XP_424846.3, phosphoserine aminotransferase isoform X1, Gallus gallus

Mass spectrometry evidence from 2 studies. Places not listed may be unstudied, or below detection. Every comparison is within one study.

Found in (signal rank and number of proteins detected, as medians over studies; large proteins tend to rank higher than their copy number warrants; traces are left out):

egg tooth  rank 440 of 1400 (1 study)
upper beak epithelium  rank 540 of 1500 (1 study)
DF-1 cells (Gallus gallus with Infectious bursal disease virus)  rank 950 of 2900 (1 study)
DF-1 cells  rank 1200 of 2800 (1 study)